== glgB 1,4-alpha-glucan branching enzyme GlgB in Pseudomonas putida ==

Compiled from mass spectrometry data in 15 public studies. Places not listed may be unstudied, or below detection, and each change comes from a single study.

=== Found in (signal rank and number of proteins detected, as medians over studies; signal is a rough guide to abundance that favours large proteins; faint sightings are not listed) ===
cultured cells: #660 of 2000 (14 studies, middle half 520 to 790)

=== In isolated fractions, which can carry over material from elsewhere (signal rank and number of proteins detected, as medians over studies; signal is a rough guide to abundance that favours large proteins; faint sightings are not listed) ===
cultured cells, membranes: #290 of 2400 (1 study)

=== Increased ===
fleQ deletion vs parent strain [engineered Pseudomonas putida KT2440 strain 2162 cells]: 1.6x (n=4)
acetate vs glucose as carbon source [Pseudomonas putida KT2440 wild-type strain cultures]: 7.9x (n=3)

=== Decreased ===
gacA deletion vs parent strain [engineered Pseudomonas putida KT2440 strain 2162 cells]: 1.8x (n=4)
p-coumarate added to D-alanine and L-malate vs D-alanine and L-malate alone [engineered Pseudomonas putida KT2440 strain grown in M9 minimal medium]: 1.7x (n=3)
acetate-evolved clone vs parental strain, both grown in 100 mM acetate [genome-reduced Pseudomonas putida KT2440 SEM1.4 cells grown on acetate minimal medium]: quantified only in Parental (n=4)
gacA E197K and fabB L77P double mutant vs parental strain, both grown in 100 mM acetate [genome-reduced Pseudomonas putida KT2440 SEM1.4 cells grown on acetate minimal medium]: 33x (n=4)